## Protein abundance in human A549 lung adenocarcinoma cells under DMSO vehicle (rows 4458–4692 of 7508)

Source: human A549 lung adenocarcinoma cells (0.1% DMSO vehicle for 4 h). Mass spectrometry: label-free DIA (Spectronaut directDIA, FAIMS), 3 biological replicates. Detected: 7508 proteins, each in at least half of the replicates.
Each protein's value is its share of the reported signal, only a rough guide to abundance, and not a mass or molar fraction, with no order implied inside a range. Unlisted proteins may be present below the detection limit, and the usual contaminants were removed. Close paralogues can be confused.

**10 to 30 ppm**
Ankyrin repeat- and BTB/POZ domain-containing protein 3 (ABTB3); Actin-related protein 5 (ACTR5); Aryl hydrocarbon receptor (AHR); Adenylate kinase 4, mitochondrial (AK4); Alpha-ketoglutarate-dependent dioxygenase alkB homolog 4 (ALKBH4); Ankyrin repeat domain-containing protein 22 (ANKRD22); DNA dC->dU-editing enzyme APOBEC-3B (APOBEC3B); Aprataxin (APTX); Rho GTPase-activating protein 21 (ARHGAP21); Rho GTPase-activating protein 26 (ARHGAP26); Rho guanine nucleotide exchange factor 16 (ARHGEF16); Armadillo repeat-containing protein 8 (ARMC8); Arylsulfatase B (ARSB); Autophagy protein 5 (ATG5); Ataxin-7-like protein 3B (ATXN7L3B); Mitochondrial chaperone BCS1 (BCS1L); Bridging integrator 3 (BIN3); BLOC-1-related complex subunit 5 (BORCS5); Seipin (BSCL2); Butyrophilin subfamily 2 member A1 (BTN2A1); Uncharacterized protein C11orf98 (C11orf98); Guided entry of tail-anchored proteins factor CAMLG (CAMLG); Caveolae-associated protein 2 (CAVIN2); Coiled-coil domain-containing protein 134 (CCDC134); Coiled-coil domain-containing protein 43 (CCDC43); Coiled-coil domain-containing protein 91 (CCDC91); Cell cycle progression protein 1 (CCPG1); Cyclin-dependent kinase 13 (CDK13); Major centromere autoantigen B (CENPB); Ceramide synthase 6 (CERS6).
MICOS complex subunit MIC25 (CHCHD6); Charged multivesicular body protein 4c (CHMP4C); Clathrin light chain B (CLTB); Heme A synthase COX15 (COX15); Cytochrome c oxidase subunit 6A1, mitochondrial (COX6A1); Complexin-2 (CPLX2); Peroxisomal carnitine O-octanoyltransferase (CROT); Very large A-kinase anchor protein (CRYBG3); Transcriptional repressor CTCF (CTCF); Ubiquitin carboxyl-terminal hydrolase CYLD (CYLD); Cytochrome P450 20A1 (CYP20A1); Disabled homolog 2 (DAB2); Death-associated protein kinase 3 (DAPK3); DDB1- and CUL4-associated factor 6 (DCAF6); Dephospho-CoA kinase domain-containing protein (DCAKD); mRNA-decapping enzyme 1A (DCP1A); Dynactin subunit 6 (DCTN6); DENN domain-containing protein 5B (DENND5B); Decreased expression in renal and prostate cancer protein (DERPC); Deoxyhypusine hydroxylase (DOHH); Diphthine--ammonia ligase (DPH6); Kinetochore-associated protein DSN1 homolog (DSN1); tRNA-uridine aminocarboxypropyltransferase 1 (DTWD1); Segment polarity protein dishevelled homolog DVL-1 (DVL1); Dynein light chain Tctex-type 3 (DYNLT3); Histone-lysine N-methyltransferase EHMT1 (EHMT1); Eukaryotic translation initiation factor 1A, Y-chromosomal (EIF1AY); Eukaryotic translation initiation factor 4E type 2 (EIF4E2); Histone acetyltransferase p300 (EP300); Envoplakin (EVPL).
F-box/LRR-repeat protein 8 (FBXL8); F-box only protein 4 (FBXO4); Adrenodoxin, mitochondrial (FDX1); FYVE, RhoGEF and PH domain-containing protein 6 (FGD6); FHF complex subunit HOOK-interacting protein 1B (FHIP1B); Peptidyl-prolyl cis-trans isomerase FKBP14 (FKBP14); Ribitol 5-phosphate transferase FKRP (FKRP); Formin-like protein 2 (FMNL2); Fos-related antigen 2 (FOSL2); Tissue alpha-L-fucosidase (FUCA1); Frataxin, mitochondrial (FXN); Frizzled-2 (FZD2); Ganglioside-induced differentiation-associated protein 2 (GDAP2); Ribosome-releasing factor 2, mitochondrial (GFM2); Vitamin K-dependent gamma-carboxylase (GGCX); Gap junction alpha-1 protein (GJA1); Glycosylated lysosomal membrane protein (GLMP); Glucocorticoid modulatory element-binding protein 2 (GMEB2); Golgi membrane protein 1 (GOLM1); Golgi reassembly-stacking protein 2 (GORASP2); Glycerol-3-phosphate acyltransferase 3 (GPAT3); Growth factor receptor-bound protein 7 (GRB7); Probable E3 ubiquitin-protein ligase HERC1 (HERC1); Protein HID1 (HID1); Biotin--protein ligase (HLCS); BLOC-2 complex member HPS5 (HPS5); Hyccin (HYCC1); Iron-sulfur cluster assembly factor IBA57, mitochondrial (IBA57); Insulin-like growth factor 2 mRNA-binding protein 2 (IGF2BP2); Integrator complex subunit 10 (INTS10).
Integrator complex subunit 8 (INTS8); Interleukin-1 receptor-associated kinase 1 (IRAK1); Isovaleryl-CoA dehydrogenase, mitochondrial (IVD); Alpha-ketoglutarate dehydrogenase component 4 (KGD4); Sickle tail protein homolog (KIAA1217); Kinesin-like protein KIF1B (KIF1B); Kinesin-like protein KIF3A (KIF3A); Histone-lysine N-methyltransferase 2B (KMT2B); Kinase suppressor of Ras 1 (KSR1); Leucine carboxyl methyltransferase 1 (LCMT1); LIM domain-containing protein 1 (LIMD1); Endoplasmic reticulum junction formation protein lunapark (LNPK); Lon protease homolog 2, peroxisomal (LONP2); LON peptidase N-terminal domain and RING finger protein 2 (LONRF2); Lysophosphatidylcholine acyltransferase 2 (LPCAT2); Protein LSM14 homolog B (LSM14B); Lipolysis-stimulated lipoprotein receptor (LSR); Leucine zipper transcription factor-like protein 1 (LZTFL1); Alpha-mannosidase 2x (MAN2A2); Mitogen-activated protein kinase kinase kinase 7 (MAP3K7); MAP7 domain-containing protein 2 (MAP7D2); MAP/microtubule affinity-regulating kinase 3 (MARK3); Nucleotidyltransferase MB21D2 (MB21D2); Acyl-coenzyme A thioesterase MBLAC2 (MBLAC2); MTOR-associated protein MEAK7 (MEAK7); Microfibrillar-associated protein 1 (MFAP1); Muskelin (MKLN1); MORC family CW-type zinc finger protein 3 (MORC3); rRNA methyltransferase 1, mitochondrial (MRM1); Maestro heat-like repeat-containing protein family member 1 (MROH1).
Transcription termination factor 4, mitochondrial (MTERF4); Phosphatidylinositol-3-phosphate phosphatase MTMR1 (MTMR1); Phosphatidylinositol-3,5-bisphosphate 3-phosphatase MTMR14 (MTMR14); Phosphatidylinositol-3,5-bisphosphate 3-phosphatase MTMR2 (MTMR2); E3 ubiquitin-protein ligase MYCBP2 (MYCBP2); NEDD4 family-interacting protein 1 (NDFIP1); NADH dehydrogenase [ubiquinone] 1 beta subcomplex subunit 5, mitochondrial (NDUFB5); Nuclear factor of activated T-cells 5 (NFAT5); Nuclear factor 1 C-type (NFIC); NHS-like protein 3 (NHSL3); Nucleolar protein 4-like (NOL4L); Nuclear receptor subfamily 2 group F member 6 (NR2F6); Nuclear receptor-binding factor 2 (NRBF2); Histone-lysine N-methyltransferase NSD3 (NSD3); Nuclear speckle splicing regulatory protein 1 (NSRP1); Numb-like protein (NUMBL); PAX3- and PAX7-binding protein 1 (PAXBP1); Protein PAXX (PAXX); Pre-mRNA cleavage complex 2 protein Pcf11 (PCF11); Pericentrin (PCNT); High affinity cAMP-specific and IBMX-insensitive 3',5'-cyclic phosphodiesterase 8A (PDE8A); Peflin (PEF1); Peroxisomal ATPase PEX6 (PEX6); Polyhomeotic-like protein 3 (PHC3); PHD and RING finger domain-containing protein 1 (PHRF1); Phosphatidylinositol 4-kinase type 2-beta (PI4K2B); Phospholipid phosphatase 3 (PLPP3); Plexin-A2 (PLXNA2); DNA polymerase alpha subunit B (POLA2); DNA polymerase beta (POLB).
DNA-directed RNA polymerases I, II, and III subunit RPABC3 (POLR2H); DNA-directed RNA polymerase III subunit RPC10 (POLR3K); Protein O-linked-mannose beta-1,2-N-acetylglucosaminyltransferase 1 (POMGNT1); Peptidyl-prolyl cis-trans isomerase-like 4 (PPIL4); Protein phosphatase inhibitor 2 (PPP1R2); Protein regulator of cytokinesis 1 (PRC1); 5'-AMP-activated protein kinase subunit beta-2 (PRKAB2); Proteasome assembly chaperone 4 (PSMG4); Pentatricopeptide repeat-containing protein 2, mitochondrial (PTCD2); Receptor-type tyrosine-protein phosphatase alpha (PTPRA); Queuine tRNA-ribosyltransferase catalytic subunit 1 (QTRT1); Ras-related protein Rab-12 (RAB12); Geranylgeranyl transferase type-2 subunit beta (RABGGTB); DNA repair protein RAD51 homolog 3 (RAD51C); Ras association domain-containing protein 2 (RASSF2); RB1-inducible coiled-coil protein 1 (RB1CC1); E3 ubiquitin-protein ligase RBX1 (RBX1); ATP-dependent DNA helicase Q5 (RECQL5); Rho-related GTP-binding protein RhoB (RHOB); Serine/threonine-protein kinase RIO1 (RIOK1); RNA ligase 1 (RLIG1); Ribonuclease H2 subunit C (RNASEH2C); Retinitis pigmentosa 9 protein (RP9); RUN and FYVE domain-containing protein 2 (RUFY2); SR-related and CTD-associated factor 8 (SCAF8); Splicing regulator SDE2 (SDE2); Serine incorporator 3 (SERINC3); Serine incorporator 5 (SERINC5); Vesicle transport protein SFT2C (SFT2D3); Sphingosine-1-phosphate phosphatase 1 (SGPP1).
Sedoheptulokinase (SHPK); NAD-dependent protein deacylase sirtuin-6 (SIRT6); Natural resistance-associated macrophage protein 2 (SLC11A2); Solute carrier family 12 member 7 (SLC12A7); Solute carrier family 35 member C2 (SLC35C2); Solute carrier family 66 member 3 (SLC66A3); Sodium/hydrogen exchanger 6 (SLC9A6); Structural maintenance of chromosomes protein 5 (SMC5); Structural maintenance of chromosomes protein 6 (SMC6); Sperm-associated antigen 5 (SPAG5); Spatacsin (SPG11); Serum response factor-binding protein 1 (SRFBP1); Signal transducing adapter molecule 1 (STAM); Metalloreductase STEAP3 (STEAP3); Serine/threonine-protein kinase 38-like (STK38L); Syntaxin-binding protein 4 (STXBP4); SURP and G-patch domain-containing protein 1 (SUGP1); Transcription initiation factor TFIID subunit 6 (TAF6); RISC-loading complex subunit TARBP2 (TARBP2); Tax1-binding protein 3 (TAX1BP3); TBC1 domain family member 14 (TBC1D14); Transcription factor 12 (TCF12); tRNA (32-2'-O)-methyltransferase regulator THADA (THADA); THAP domain-containing protein 11 (THAP11); Mitochondrial import inner membrane translocase subunit Tim17-A (TIMM17A); Mitochondrial import inner membrane translocase subunit Tim21 (TIMM21); Putative divalent cation/proton antiporter TMEM165 (TMEM165); Transmembrane protein 263 (TMEM263); Trimethyllysine dioxygenase, mitochondrial (TMLHE); Tumor necrosis factor receptor superfamily member 1A (TNFRSF1A).
Target of EGR1 protein 1 (TOE1); DNA topoisomerase 3-beta-1 (TOP3B); Tumor protein p53-inducible protein 11 (TP53I11); E3 ubiquitin-protein ligase TRIM11 (TRIM11); E3 ubiquitin-protein ligase TRIM65 (TRIM65); Triple functional domain protein (TRIO); tRNA dimethylallyltransferase (TRIT1); tRNA (guanine(10)-N(2))-methyltransferase TRMT11 (TRMT11); Tetratricopeptide repeat protein 38 (TTC38); Thioredoxin-like protein 4B (TXNL4B); Ubiquitin-associated domain-containing protein 1 (UBAC1); Upstream-binding protein 1 (UBP1); Ubiquitin carboxyl-terminal hydrolase 25 (USP25); Ubiquitin carboxyl-terminal hydrolase 32 (USP32); Vacuolar ATPase assembly protein VMA12 (VMA12); Vacuolar protein sorting-associated protein 26B (VPS26B); Vacuolar protein sorting-associated protein 26C (VPS26C); Syndetin (VPS50); Protein YIF1A (YIF1A); Threonylcarbamoyl-AMP synthase (YRDC); Zinc finger CCCH domain-containing protein 18 (ZC3H18); Zinc finger CCCH domain-containing protein 7A (ZC3H7A); Zinc finger CCCH domain-containing protein 7B (ZC3H7B); Zinc finger C3H1 domain-containing protein (ZFC3H1); Zinc finger CCCH-type with G patch domain-containing protein (ZGPAT).